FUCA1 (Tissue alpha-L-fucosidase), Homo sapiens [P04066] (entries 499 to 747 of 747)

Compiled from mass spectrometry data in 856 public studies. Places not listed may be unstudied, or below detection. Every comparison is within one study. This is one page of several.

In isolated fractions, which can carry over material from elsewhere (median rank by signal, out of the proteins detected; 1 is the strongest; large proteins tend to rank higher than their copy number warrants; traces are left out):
- LS1034 cells, culture medium	no. 900 of 5700 (1 study)
- HEK293F cells, microsomes	no. 740 of 3500 (1 study)
- KM12L4a cells, culture medium	no. 660 of 2700 (1 study)
- Caco-2 cells, culture medium	no. 610 of 2200 (1 study)
- HT-29 cells, culture medium	no. 630 of 2200 (1 study)
- glioblastoma cells, culture medium	no. 670 of 2400 (1 study)
- HCT116 cells, membranes	no. 1100 of 3800 (1 study)
- HCT116 cells, nucleus	no. 1200 of 4700 (1 study)
- A549 cells, early endosomes (Homo sapiens with Influenza A virus)	no. 1600 of 7400 (1 study)
- HEK293F cells, cytoplasm	no. 1500 of 5700 (1 study)
- engineered vascular tissue, soluble extract	no. 1800 of 8100 (1 study)
- metastatic melanoma tissue, extracellular vesicles	no. 1700 of 6000 (1 study)

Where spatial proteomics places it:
- lysosome	U2OS cells, Flp-In 293 cells, liver, HEK293 cells, SGBS adipocytes, SGBS preadipocytes, iNeurons, CFBE41o- cells, A549 cells

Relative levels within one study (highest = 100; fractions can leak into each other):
- MCF7 cells 100, HCC70 cells 60, LCC2 cells 60, SK-BR-3 cells 50, down to BT-549 cells 28
- HCC1419 cells 100, MCF7 cells 51, MDA-MB-157 cells 41, T47D cells 40, down to HCC38 cells 22
- SUM185PE cells 100, MDA-MB-231 cells 97, MDA-MB-468 cells 50, MDA-MB-453 cells 40, down to BT-549 cells 20
- Mono-Mac-6 cells 100, MM1 cells 72, MM6 cells 55, ML-2 cells 22, down to ME-1 cells 1
- SK-MEL-1 cells 100, SK-MEL-3 cells 88, G-361 cells 52, SH-4 cells 43, down to A375 cells 16
- COG-LL-355h cells 100, Kasumi-10 cells 85, TALL-104 cells 80, MHH-CALL-4 cells 65, down to 697 cells 7
- KYSE-270 cells 100, TT cells 85, SU.86.86 cells 59, COR-L24 cells 1
- stromal vascular fraction 100, white adipose tissue 60, adipocytes 34
- HEK293T cells 100, HCT116 cells 82, RPE1 cells 75, U2OS cells 38
- PLC/PRF/5 cells 100, SNU-387 cells 77, HepG2 cells 66, HuH-6 cells 55, down to PH5CH hepatocytes 7
- MCF7 cells 100, A431 cells 69, Jurkat cells 53, SK-MEL-2 cells 52, down to SK-MEL-147 cells 5
- PLC/PRF/5 cells 100, SNU-387 cells 76, HepG2 cells 66, Huh-6 cells 56, down to PH5CH cells 7
- CaOV3 cells 100, JHOC-5 cells 23, KURAMOCHI cells 18, IGROV1 cells 17, down to A2780 cells 3
- NOMO-1 cells 100, MOLM-16 cells 53, K562 cells 42

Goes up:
- 22Rv1 prostate cancer cells vs benign RWPE-1 cells, both in MEM — human 22Rv1 prostate cancer cells vs human RWPE-1 benign prostate epithelial cells — 5.8× (n=3)
- gefitinib (48 h) vs untreated, both with control siRNA — human A431 epidermoid carcinoma cells — 1.3× (n=3)
- bleomycin (60 ug/mL, 72 h) vs DMSO control — human A549 lung adenocarcinoma cells — 2× (n=5)
- doxycycline-induced EWSR1-FLI1 knockdown vs untreated — human A673 Ewing sarcoma cells with doxycycline-inducible EWSR1-FLI1 shRNA — 2.1× (n=3)
- EBV infection (4 days) vs uninfected — primary B cells isolated from human peripheral blood and cultured — 1.5× (n=3)
- EBV infection (7 days) vs uninfected — primary B cells isolated from human peripheral blood and cultured — 1.7× (n=3)
- EBV infection (14 days) vs uninfected — primary B cells isolated from human peripheral blood and cultured — 2.3× (n=3)
- EBV infection (28 days) vs uninfected — primary B cells isolated from human peripheral blood and cultured — 2.6× (n=3)
- hESC-macrophage engraftment vs no macrophages, day 3 — engineered cardiac microtissues from human embryonic stem cell-derived cardiomyocytes and fibroblasts — 9.3× (n=7)
- hESC-macrophage engraftment vs no macrophages, day 14 — engineered cardiac microtissues from human embryonic stem cell-derived cardiomyocytes and fibroblasts — 6.2× (n=9)
- Torin vs DMSO — cultured human cells (FamB set) — 1.3× (n=4)
- STM METTL3 inhibitor vs DMSO — secreted proteins in conditioned medium of cultured human cells — 1.4× (n=4)
- LIN28B siRNA vs non-targeting control siRNA — human Daoy medulloblastoma cells — 1.7× (n=3)
- 14 days of differentiation (PBS) vs undifferentiated — human neural stem cells differentiated in culture for 14 days vs human neural stem cells in culture — 2.8× (n=3)
- 30 days of differentiation vs undifferentiated stem cells — human neocortex-derived neuroepithelial stem cell cultures — 4.6× (n=3)
- 60 days of differentiation vs undifferentiated stem cells — human neocortex-derived neuroepithelial stem cell cultures — 12× (n=3)
- 90 days of differentiation vs undifferentiated stem cells — human neocortex-derived neuroepithelial stem cell cultures — 7.5× (n=3)
- 120 days of differentiation vs undifferentiated stem cells — human neocortex-derived neuroepithelial stem cell cultures — 14× (n=2)
- embryoid body differentiation vs undifferentiated stem cells — embryoid bodies differentiated from human H9 embryonic stem cells vs human H9 embryonic stem cells — 1.4× (n=3)
- embryoid body differentiation vs undifferentiated stem cells — embryoid bodies differentiated from human HS980 embryonic stem cells vs human HS980 embryonic stem cells — 1.5× (n=3)
- doxycycline-induced EWSR1-FLI1 knockdown vs untreated — human EW-22 Ewing sarcoma cells with doxycycline-inducible EWSR1-FLI1 shRNA — 1.5× (n=3)
- doxycycline-induced EWSR1-FLI1 knockdown vs untreated — human EW-7 Ewing sarcoma cells with doxycycline-inducible EWSR1-FLI1 shRNA — 1.6× (n=3)
- 5 µM FRB44 vs untreated — patient-derived GNS166 glioma stem cells cultured as adherent neural stem cell cultures — 1.8× (n=4)
- 5 µM FRB56 vs untreated — patient-derived GNS166 glioma stem cells cultured as adherent neural stem cell cultures — 1.6× (n=4)
- YRDC knockdown vs control knockdown, both in high threonine medium — human GSC456 glioblastoma stem cells — 1.5× (n=4)
- ATP5F1B knockout vs wild type — human HEK293 cells — 1.7× (n=3)
- hypoxia (1% O2, 1 week) vs normoxia (21% O2) — human HEK293 wild-type cells — 1.6× (n=3)
- ATPAF1, ATPAF2 and FMC1 triple knockout vs wild type — mitoplasts from human HEK293 cells — 2.8× (n=2)
- chronic heat stress 39 °C for 4 days vs 37 °C, wild type — human HEK293T cells — 1.8× (n=3)
- chronic heat stress 39 °C for 4 days vs 37 °C, Hsp90α knockout — human HEK293T cells — 2.1× (n=3)
- chronic heat stress 39 °C for 4 days vs 37 °C, Hsp90β knockout — human HEK293T cells — 2.5× (n=3)
- DMAC1 knockout vs wild type — human HEK293T cells — 1.5× (n=3)
- 14 days on 2D polystyrene vs day 0 — CD34-positive hematopoietic stem cells from mobilized peripheral blood of healthy donors, expanded in vitro — 1.6× (n=4)
- 14 days on 3D PDMS scaffolds vs day 0 — CD34-positive hematopoietic stem cells from mobilized peripheral blood of healthy donors, expanded in vitro — 1.6× (n=4)
- venetoclax-azacitidine resistant subline vs parental — human HL-60 acute myeloid leukemia cells — 4.7× (n=4)
- sodium butyrate (0.5 mM, 5 days) vs undifferentiated — human HL-60 clone 15 cells — 2.6× (n=4)
- sodium butyrate plus IL-5 (5 days) vs undifferentiated — human HL-60 clone 15 cells — 2× (n=4)
- elesclomol with CuCl2 vs vehicle (DMSO) — human HT-1080 fibrosarcoma cells — 1.5× (n=3)
- PHD2 and GSTP1 double knockout vs control — human HT29 colorectal cancer cells — 3.7× (n=3)
- ionizing radiation-induced senescence vs proliferating cells — human hTERT RPE-1 retinal pigment epithelial cells — 6.6× (n=4)
- 10 µM DUBTAC A1 (48 h) vs DMSO — human Huh7 cells — 1.6× (n=3)
- replicative senescent vs proliferative — NP-40-soluble fraction of human IMR90 lung fibroblasts — 2.2× (n=4)
- replicative senescent vs proliferative, both ATP-supplemented — NP-40-soluble fraction of human IMR90 lung fibroblasts — 1.9× (n=4)
- replicative senescent vs proliferative — total lysate of human IMR90 lung fibroblasts — 1.7× (n=4)
- serum starvation (0.01% FBS, 1 day) vs complete medium — proliferative early-passage human IMR90 lung fibroblasts — 1.8× (n=3)
- replicative senescent vs proliferative cells — human IMR90 lung fibroblasts — 1.6× (n=4)
- replicative senescence vs proliferative cells — human IMR90 lung fibroblasts — 1.8× (n=4)
- replicative senescence vs proliferative — human IMR90 lung fibroblasts — 1.7× (n=4)
- induced hepatocytes vs iPSCs, both control — induced hepatocytes differentiated from human iPSCs in culture vs human induced pluripotent stem cells — 6.1× (n=5)
- Ngn2-induced neurons (18 days) vs hiPSCs — human hiPSC-derived Ngn2-induced neurons vs human hiPSCs — 6.3× (n=2)
- day 1 vs day 0 of neuronal differentiation — H9 human embryonic stem cells differentiating into induced neurons by NGN2 induction — 2.5× (n=2)
- day 2 vs day 0 of neuronal differentiation — H9 human embryonic stem cells differentiating into induced neurons by NGN2 induction — 4.5× (n=2)
- day 4 vs day 0 of neuronal differentiation — H9 human embryonic stem cells differentiating into induced neurons by NGN2 induction — 6.3× (n=2)
- day 6 vs day 0 of neuronal differentiation — H9 human embryonic stem cells differentiating into induced neurons by NGN2 induction — 5.9× (n=2); this study has 3 more such comparisons
- 9 days of differentiation vs undifferentiated iPSCs — human iPSC-derived NGN2-induced glial-free excitatory neurons (igNeurons) differentiated from iPSCs — 5.3× (n=3)
- day 15 vs day 9 of differentiation — human iPSC-derived NGN2-induced glial-free excitatory neurons (igNeurons) differentiated from iPSCs — 1.8× (n=3)
- day 40 neurons vs undifferentiated iPSCs — human iPSC-derived NGN2-induced glial-free excitatory neurons (igNeurons) differentiated from iPSCs — 14× (n=3)
- day 7 of neuronal induction vs undifferentiated iPSCs — human iPSC-derived cells carrying doxycycline-inducible NGN2, cultured feeder-free — 3.7× (n=3)
- day 14 of neuronal induction vs undifferentiated iPSCs — human iPSC-derived cells carrying doxycycline-inducible NGN2, cultured feeder-free — 7× (n=3)
- aneurysm tissue without thrombus vs control aorta — infrarenal abdominal aorta tissue from human adults — 2.2× (n=5)
- day 60 vs day 5 of maturation, wild type — human iPSC-derived cardiomyocytes — 2.6× (n=3)
- day 60 vs day 5 of maturation, cTnC D65A mutant — human iPSC-derived cardiomyocytes — 6.2× (n=3)
- day 17 of differentiation vs day 0 — human induced pluripotent stem cells differentiated into keratinocytes in culture — 3.9× (n=5)
- day 7 of neuronal differentiation vs undifferentiated iPSCs — human KOLF2.1J iPSCs differentiated into neurons in culture — 1.8× (n=5)
- day 10 of neuronal differentiation vs undifferentiated iPSCs — human KOLF2.1J iPSCs differentiated into neurons in culture — 3.2× (n=5)
- day 14 of neuronal differentiation vs undifferentiated iPSCs — human KOLF2.1J iPSCs differentiated into neurons in culture — 5.7× (n=5)
- day 21 of neuronal differentiation vs undifferentiated iPSCs — human KOLF2.1J iPSCs differentiated into neurons in culture — 7.9× (n=5)
- day 28 of neuronal differentiation vs undifferentiated iPSCs — human KOLF2.1J iPSCs differentiated into neurons in culture — 8.2× (n=5)
- day 7 of differentiation vs day 0 iPSCs — human Ff-I01 iPSCs differentiated into hepatocyte-like cells in 2D culture — 1.3× (n=3)
- day 9 of differentiation vs day 0 iPSCs — human Ff-I01 iPSCs differentiated into hepatocyte-like cells in 2D culture — 2.6× (n=3)
- day 11 of differentiation vs day 0 iPSCs — human Ff-I01 iPSCs differentiated into hepatocyte-like cells in 2D culture — 4.5× (n=3)
- day 13 of differentiation vs day 0 iPSCs — human Ff-I01 iPSCs differentiated into hepatocyte-like cells in 2D culture — 7.4× (n=3); this study has 2 more such comparisons
- basal-out suspension culture vs Matrigel culture, both in differentiation medium for 6 days — human jejunal enteroids derived from adult stem cells — 1.9× (n=4)
- apical-out suspension culture vs Matrigel culture, both in differentiation medium for 6 days — human jejunal enteroids derived from adult stem cells — 3.6× (n=4)
- hypoxia (1% O2, 48 h) then 5-day normoxic recovery vs normoxia at day 25 — iPSC-derived kidney organoids at day 25 of differentiation — 2× (n=4)
- day 34 vs day 22 of differentiation — kidney organoids differentiated from human induced pluripotent stem cells — 1.6× (n=3)
- severe alcohol-related hepatitis vs alcohol-related cirrhosis — RIPA-soluble protein fraction of human liver tissue — 2× (n=12)
- LNCaP prostate cancer cells vs benign RWPE-1 cells, both in MEM — human LNCaP prostate cancer cells vs human RWPE-1 benign prostate epithelial cells — 8.7× (n=3)
- 10 nM R1881 vs ethanol vehicle — human LNCaP cells grown in charcoal-stripped serum medium — 1.7× (n=3)
- compound T (48 h) vs DMSO — human LNCaP cells — 1.6× (n=3)
- day 15 of differentiation vs day 0, wild type — human LUHMES cells differentiated towards neurons in culture — quantified only in WT day 15 (n=3)
- fibrotic honeycomb airways vs non-fibrotic control airways — airway cells laser-microdissected from human lung tissue sections — 2.7× (n=6)
- M1 macrophages vs monocytes — monocyte-derived myeloid cells from healthy human blood donors vs monocytes from healthy human blood donors — 7.6× (n=3)
- M2 macrophages vs monocytes — monocyte-derived myeloid cells from healthy human blood donors vs monocytes from healthy human blood donors — 7.9× (n=3)
- M2a vs M1 polarization, both in 2D culture — human macrophages cultured on type I collagen — 1.9× (n=2)
- CD44 siRNA knockdown vs control — human MDA-MB-231 breast cancer cells — 1.4× (n=3)
- palbociclib (7 days) vs DMSO, in serum-containing medium — human MDA-MB-231 breast cancer cells — 1.4× (n=2)
- palbociclib (7 days) vs DMSO, serum-free medium for the last 24 h — human MDA-MB-231 breast cancer cells — 1.5× (n=3)
- formalin-fixed paraffin-embedded vs fresh frozen preservation — WHO grade I meningioma tumour tissue from patients — 1.8× (n=8)
- E14 (1 µM, 18 h) vs DMSO — human MM.1S multiple myeloma cells — 1.5× (n=4)
- 100 nM crenolanib vs DMSO control — human MOLM-14 acute myeloid leukemia cells — 1.4× (n=3)
- crenolanib plus HPI-1 combination vs DMSO control — human MOLM-14 acute myeloid leukemia cells — 1.5× (n=3)
- M2a (M-CSF, then IL-4 and IL-13) vs M1 (GM-CSF, then LPS and IFN-γ) — primary human monocyte-derived macrophages differentiated in vitro from blood CD14+ monocytes — 330× (n=4)
- M2c (M-CSF, then IL-10) vs M1 (GM-CSF, then LPS and IFN-γ) — primary human monocyte-derived macrophages differentiated in vitro from blood CD14+ monocytes — 430× (n=4)
- ALKAL2 with lorlatinib vs ALKAL2 alone, 24 h — human NB1 neuroblastoma cells — 1.7× (n=2)
- DOT1L inhibitor plus EZH2 inhibitor vs DMSO — human OCI-Ly18 diffuse large B cell lymphoma cells — 1.6× (n=4)
- doxycycline-induced CDS2 knockout vs DMSO vehicle — human OMM2.5 uveal melanoma cells expressing Cas9 with a doxycycline-inducible CDS2 sgRNA — 1.6× (n=3)
- RMC-7977 (168 h) vs DMSO — human PANC-1 pancreatic cancer cells — 1.6× (n=3)
- acinar cell carcinoma vs normal — formalin-fixed paraffin-embedded pancreas tissue from people — 2.7× (n=9)
- pancreatoblastoma vs normal — formalin-fixed paraffin-embedded pancreas tissue from people — 3.1× (n=9)
- pancreatic ductal adenocarcinoma vs normal — formalin-fixed paraffin-embedded pancreas tissue from people — 2.8× (n=9)
- day 59 duct-like organoids vs day 13 pancreatic progenitors — pancreatic cells differentiated in vitro from human embryonic stem cell line HUES8 — 1.3× (n=3)
- crenolanib vs PDGFB — conditioned medium of human pancreatic stellate cells — 1.7× (n=3)
- 500 nM brequinar (7 days) vs DMSO — human PaTu-8902 pancreatic cancer cells — 1.5× (n=3)
- 5 uM brequinar (7 days) vs DMSO — human PaTu-8902 pancreatic cancer cells — 1.6× (n=3)
- 5 uM brequinar (24 h) vs DMSO — human PaTu-8988T pancreatic cancer cells — 1.9× (n=3)
- PC3 prostate cancer cells vs benign RWPE-1 cells, both in MEM — human PC3 prostate cancer cells vs human RWPE-1 benign prostate epithelial cells — 6.8× (n=3)
- day 3 vs day 0 of neuronal induction, 2D culture — human ReNcell neural stem cells differentiated into neurons — 2.6× (n=2)
- day 8 vs day 0 of neuronal induction, 2D culture — human ReNcell neural stem cells differentiated into neurons — 4.5× (n=2)
- day 18 vs day 0 of neuronal induction, 2D culture — human ReNcell neural stem cells differentiated into neurons — 5.2× (n=2)
- day 3 vs day 0 of neuronal induction, 3D culture — human ReNcell neural stem cells differentiated into neurons — 2.7× (n=2); this study has 2 more such comparisons
- palbociclib 6 days vs 2 days — human RPE1 cells arrested in G1 with palbociclib — 1.5× (n=3)
- CTCF degradation by IAA (48 h) vs untreated — human SEM B-cell acute lymphoblastic leukemia cells carrying an auxin-inducible degron on CTCF — 1.4× (n=3)
- retinoic acid (7 days) vs vehicle — human SH-SY5Y neuroblastoma cells — quantified only in RA 7 d (n=3)
- differentiated vs undifferentiated, wild type — human SH-SY5Y neuroblastoma cells — 3× (n=3)
- heterozygous USP7 knockout vs wild type, undifferentiated — human SH-SY5Y neuroblastoma cells — 2.2× (n=3)
- FT671 vs DMSO, undifferentiated — human SH-SY5Y neuroblastoma cells — 2.4× (n=3)
- retinoic acid in 10% FBS for 6 days vs undifferentiated — human SH-SY5Y neuroblastoma cells — 2.8× (n=3)
- retinoic acid then retinoic acid plus TPA in 10% FBS for 6 days vs undifferentiated — human SH-SY5Y neuroblastoma cells — 2.8× (n=3)
- retinoic acid in 3% FBS for 6 days vs undifferentiated — human SH-SY5Y neuroblastoma cells — 2× (n=3)
- retinoic acid then retinoic acid plus TPA in 3% FBS for 6 days vs undifferentiated — human SH-SY5Y neuroblastoma cells — 2.3× (n=3)
- differentiation for 10 days vs undifferentiated, wild type — human SH-SY5Y neuroblastoma cells — 1.8× (n=3)
- abrocitinib 4 weeks vs before treatment, lesional skin — skin tape strips from adults with moderate-to-severe atopic dermatitis, abrocitinib arm — 2.6× (n=11)
- day 90 vs day 60 — intact dorsal forebrain-enriched telencephalic organoids grown from human H9 embryonic stem cells — 1.5× (n=3)
- early-onset Alzheimer's disease vs age-matched cognitively unimpaired younger controls — post-mortem middle temporal lobe grey matter from human donors — 1.7× (n=11)
- MVA infection (12 h) vs mock-infected (12 h) — PMA-differentiated human THP-1 macrophages — 1.4× (n=2)
- PMA-differentiated M0 macrophages vs undifferentiated THP-1 monocytes — PMA-differentiated human THP-1 macrophages vs human THP-1 cells — 11× (n=3)
- Nutlin-3a (24 h) vs DMSO, in parental cells — human U2OS osteosarcoma cells — 1.8× (n=10)
- Nutlin-3a (24 h) vs DMSO, in RFX7 knock-out cells — human U2OS osteosarcoma cells — 1.6× (n=10)
- recipients 4 weeks after transplantation vs donors before transplantation — urine of people in living kidney transplantation — 2.4× (n=23)
- recipients 1 year after transplantation vs donors before transplantation — urine of people in living kidney transplantation — 2.3× (n=4)

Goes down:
- term vs second trimester gestation — extracellular vesicles isolated from human amniotic fluid — 1.9× (n=6)
- Crohn's disease affected area vs control — ascending colon biopsies from pediatric patients — 6.2× (n=32)
- ulcerative colitis affected area vs control — ascending colon biopsies from pediatric patients — 3.3× (n=30)
- adipogenic differentiation (14 days) vs undifferentiated — human bone marrow-derived mesenchymal stromal cells expanded in culture — 4.2× (n=5)
- DZNep vs vehicle, mock-infected — primary normal human bronchial epithelial cells (NHBE) grown in culture — 1.7× (n=6)
- 3D culture vs 2D culture — human C3A hepatocellular carcinoma cells — 2.1× (n=3)
- TNFa-mix vs untreated — human Caco-2 cells — 1.7× (n=6)
- alpha variant SARS-CoV-2 (7 days) vs not infected — human Calu-3 lung adenocarcinoma cells — 1.3× (n=3)
- primary colorectal cancer tumour vs normal colon tissue — formalin-fixed paraffin-embedded tissue from colorectal cancer patients — 4.1× (n=16)
- primary colorectal carcinoma vs normal adjacent mucosa — colon tissue of patients with metastatic colorectal cancer — 9.6× (n=4)
- colorectal cancer tumor vs adjacent normal tissue — colon tissue from colorectal cancer patients — 3.5× (n=45)
- inflamed Crohn's disease vs non-IBD control — colon mucosa from surgical resections of humans — 5.9× (n=8)
- interferon gamma (600 ng/ml, 48 h) vs DMSO vehicle control — colorectal cancer patient-derived organoid cells expanded in culture — 1.4× (n=3)
- colorectal adenocarcinoma vs matched benign colonic mucosa — colorectal adenocarcinoma tissue of colorectal cancer patients vs colonic mucosa of colorectal cancer patients — 5.6× (n=15)
- semantic dementia vs non-demented controls — laser-capture microdissected dentate gyrus of human hippocampus — 1.6× (n=15)
- rosiglitazone vs solvent control — adipocytes differentiated in culture from stromal vascular fraction cells of human subcutaneous adipose tissue — 2.4× (n=7)
- STIL vs FOXJ1-negative epithelium — laser-microdissected epithelial cells from human fallopian tube lesions and high-grade serous carcinoma — 2× (n=8)
- invasive carcinoma vs FOXJ1-negative epithelium — laser-microdissected epithelial cells from human fallopian tube lesions and high-grade serous carcinoma — 2.3× (n=6)
- BRG1 knockout after 8 months vs early time point — human HCT116 colorectal cancer cells — 1.6× (n=2)
- LYSET knockout vs wild type — lysosomes purified from human HEK293T cells — 18× (n=3)
- HNF4A DNA-binding domain deletion vs wild type, at day 16 — immature hepatocytes (day 16 of differentiation) derived from human embryonic stem cells — 3.2× (n=4)
- Torin2 (24 h) vs DMSO — human HMC3 microglial cells — 2.1× (n=3)
- NCGC-6782 (1 µM, 24 h) vs DMSO — human HT-1080 cells — 1.8× (n=4)
- Crohn's disease vs healthy control — intestinal biopsies (ileum or colon) from newly diagnosed, treatment-naive patients and healthy controls — 2.3× (n=67)
- passage 0 vs day 17 of differentiation — human induced pluripotent stem cells differentiated into keratinocytes in culture — 2.8× (n=5)
- HSV-1 (MOI 1, 5 days) vs mock infection — human iPSC-derived (KOLF2.1J) neurons differentiated for 21 days — 1.6× (n=3)
- ATP6V1E1 knockdown vs non-targeting control — lysosomes isolated by Lyso-IP from human K562 CRISPRi cells (total lysosomal extract) — 4.8× (n=3)
- imatinib-resistant ImR vs parental K562, both drug-free — human K562 chronic myeloid leukemia cells and their imatinib-resistant derivative ImR — 1.4× (n=4)
- hepatocellular carcinoma tumor vs adjacent non-tumor tissue — liver tissue from patients with hepatocellular carcinoma — 1.8× (n=124)
- liver metastasis vs normal adjacent colon mucosa — liver tissue of patients with metastatic colorectal cancer vs colon tissue of patients with metastatic colorectal cancer — 8.5× (n=4)
- squamous cell carcinoma vs adenocarcinoma — early-stage non-small cell lung cancer tumours — 1.7× (n=32)
- large cell carcinoma vs adenocarcinoma — early-stage non-small cell lung cancer tumours — 1.5× (n=22)
- large cell neuroendocrine carcinoma vs adenocarcinoma — early-stage non-small cell lung cancer tumours — 1.6× (n=10)
- ruxolitinib vs untreated, both in hypoxia (1% O2) — mitochondria isolated from human MCF-7 cells — 2.3×
- interferon gamma (M1 polarisation) vs M-CSF-only control — surface proteins of human monocyte-derived macrophages differentiated in culture from CD14+ blood monocytes — 2.1× (n=2)
- interleukin-4 (M2a polarisation) vs M-CSF-only control — surface proteins of human monocyte-derived macrophages differentiated in culture from CD14+ blood monocytes — 2.1× (n=2)
- M1 polarization (LPS + IFN-gamma) vs M2 polarization (IL-4 + IL-13) — in vitro polarized macrophages derived from blood monocytes of healthy donors — 18× (n=3)
- CAF-induced MDSC vs immature dendritic cells — monocyte-derived myeloid cells from healthy human blood donors — 2.1× (n=3)
- IGF1 supplementation vs none, day 3 of differentiation — primary human myotubes differentiated in culture from skeletal muscle myoblasts in serum-free medium — 1.8× (n=4)
- IGF1 supplementation vs none, day 5 of differentiation — primary human myotubes differentiated in culture from skeletal muscle myoblasts in serum-free medium — 1.9× (n=4)
- IGF1 supplementation vs none, day 7 of differentiation — primary human myotubes differentiated in culture from skeletal muscle myoblasts in serum-free medium — 1.6× (n=4)
- SKAP2 knockout vs wild type — human NB4 promyelocytic leukemia cells differentiated with ATRA for 7 days — 2× (n=3)
- HPV8 E7 expression vs empty vector — human N/TERT keratinocytes grown on fibronectin-coated dishes for 96 h — quantified only in Empty vector (n=6)
- signet ring carcinoma cells vs non-cancerous epithelial cells — laser-microdissected cells from formalin-fixed prostate tissue of a patient with signet ring cell carcinoma — 3.1× (n=3)
- JNJ-64619178 plus indisulam (96 h) vs DMSO — human PSN1 pancreatic cancer cells — 1.6× (n=8)
- 48 h after enzymatic dissociation vs undissociated monolayer — human induced pluripotent stem cell-derived retinal pigment epithelium monolayers — 1.6× (n=3)
- enlarged cells vs contact-inhibited cells, both in palbociclib for 6 days — human RPE1 cells arrested in G1 with palbociclib — 2.4× (n=3)
- leiomyosarcoma vs undifferentiated pleomorphic sarcoma — formalin-fixed paraffin-embedded soft tissue sarcoma tumours from patients — 1.5× (n=10)
- SW620 vs SW480 cells — human SW620 colorectal adenocarcinoma cells vs human SW480 colorectal adenocarcinoma cells — 1.7× (n=3)
- LPS + IFNγ (48 h) vs PBS control — PMA-differentiated human THP-1 macrophages — 4.2× (n=4)
- M2-like polarization (IL-4 + IL-13) vs M0 macrophages — PMA-differentiated human THP-1 macrophages — 1.8× (n=3)
- type B3 thymoma vs type A thymoma — human thymus tissue — 2.6× (n=5)
- 32 °C vs 37 °C in non-silencing control cells — human U-2 OS osteosarcoma cells — 2× (n=4)
- 32 °C vs 37 °C in CPSF6 knockdown cells — human U-2 OS osteosarcoma cells — 2× (n=4)

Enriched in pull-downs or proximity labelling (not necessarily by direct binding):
- nanoparticle set B enrichment vs no nanoparticles — human cerebrospinal fluid peptides in the flow-through of mixed-mode anion exchange glycopeptide enrichment — 6.1× (n=2)
- x-alk-TA probe with UV vs without UV — neutravidin pull-downs of clicked probe-labeled proteins from human epithelial cancer cells — quantified only in x-alk-TA UV (n=4)
- HA lysosome IP vs FLAG control IP, both DMSO-treated — lysosome immunoprecipitates (LysoIP, HA-tagged) from patient-derived glioblastoma stem-like cells vs FLAG-tag control immunoprecipitates from patient-derived glioblastoma stem-like cells — quantified only in HA DMSO (n=4)
- HA lysosome IP vs FLAG control IP, both mepazine-treated — lysosome immunoprecipitates (LysoIP, HA-tagged) from patient-derived glioblastoma stem-like cells vs FLAG-tag control immunoprecipitates from patient-derived glioblastoma stem-like cells — quantified only in HA mepazine (n=4)
- TMEM192-3xHA vs TMEM192-2xFLAG IP, in parental cells — lysosome immunoprecipitations from human 293T cells expressing tagged TMEM192 — 190× (n=4)
- TMEM192-3xHA vs TMEM192-2xFLAG IP, in TECPR2 mutant cells — lysosome immunoprecipitations from human 293T cells expressing tagged TMEM192 — quantified only in MUT HA LysoIP (n=4)
- EMC1-myc (Bpa variants) pull-down vs empty vector control — anti-myc pull-downs from human HEK293T cells — 4.1× (n=4)
- N3pSof probe (200 µM) vs DMSO — probe-labelled protein enrichments from human HEK293T cells — 3× (n=4)
- proN6pA probe (100 µM) vs DMSO — probe-labelled protein enrichments from human HEK293T cells — 4.7× (n=4)
- 1 µM XO44 probe vs no probe (DMSO only) — XO44 probe pull-downs from human MV4-11 cells — 3× (n=2)
- 3D spheres enriched for cancer stem cells vs adherent 2D culture — primary high-grade serous ovarian cancer cells derived from patient ascites and cultured ex vivo — 3.7× (n=10)

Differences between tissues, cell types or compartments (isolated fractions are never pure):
- late vs early endosomes, infected without amphotericin B — Homo sapiens A549 cells — 5× higher (n=3)
- primary adipocytes vs stromal vascular fraction — Homo sapiens — 3× lower (n=7)
- extracellular vesicles vs neat plasma — Homo sapiens blood plasma — 23× lower (n=2, technical repeats)
- CAF secretome vs colorectal cancer cell secretome — Homo sapiens culture medium — 1.7× lower (n=9)
- nucleus vs cytosol, resting cells — Homo sapiens CD4+ T cells — 2.8× lower (n=3)
- membrane/organelle fraction vs cytosol, resting cells — Homo sapiens CD4+ T cells — 1.6× lower (n=3)
- exomeres vs extracellular vesicle pellet, 2D culture — conditioned medium of human DiFi colorectal cancer cells — quantified only in Exomere 2D (n=3)
- supermeres vs extracellular vesicle pellet, 2D culture — conditioned medium of human DiFi colorectal cancer cells — quantified only in Supermere 2D (n=3)
- exomeres vs extracellular vesicle pellet, 3D culture — conditioned medium of human DiFi colorectal cancer cells — 3.9× higher (n=3)
- supermeres vs extracellular vesicle pellet, 3D culture — conditioned medium of human DiFi colorectal cancer cells — 5.1× higher (n=3)
- FOXJ1-positive vs FOXJ1-negative epithelium — laser-microdissected epithelial cells from human fallopian tube lesions and high-grade serous carcinoma — 2× higher (n=25)
- nuclear fraction vs cytoplasmic fraction — Homo sapiens HEK293F cells — quantified only in cytoplasm input (n=4)
- hepatic stellate cells vs hepatocytes — Homo sapiens — 7.6× lower (n=3)
- HepG2 cells vs PH5CH hepatocytes — Homo sapiens — 9.9× higher (n=3)
- neurites vs somata, wild-type ZNF804A — Homo sapiens iPSC-derived cortical neurons — 3× lower (n=5)
- KURAMOCHI vs OVSAHO cells — Homo sapiens — 2.7× higher (n=6)
- KURAMOCHI vs NIHOVCAR3 cells — Homo sapiens — 3.2× higher (n=6)
- KURAMOCHI vs CAOV3 cells — Homo sapiens — 5.4× lower (n=6)
- liver sinusoidal endothelial cells vs hepatocytes — Homo sapiens — 3.5× lower (n=3)
- hSYN1::dTomato+ neurons vs SOX2::EGFP+ progenitors at day 40 — Homo sapiens — 1.8× higher (n=3)
- hSYN1::dTomato+ neurons vs SOX2::EGFP+ progenitors at day 60 — Homo sapiens — 1.6× higher (n=3)
- hSYN1::dTomato+ neurons vs SOX2::EGFP+ progenitors at day 90 — Homo sapiens — 1.5× higher (n=3)
- hSYN1::dTomato+ neurons vs SOX2::EGFP+ progenitors at day 120 — Homo sapiens — 1.6× higher (n=3)
- islets vs exocrine tissue, non-pregnant — Homo sapiens — 1.9× higher (n=6)
- fibroblast-like synoviocytes vs mesenchymal stromal cells — Homo sapiens — 3.1× higher (n=5)
- whole adipose tissue vs stromal vascular fraction — Homo sapiens — 1.6× lower (n=7)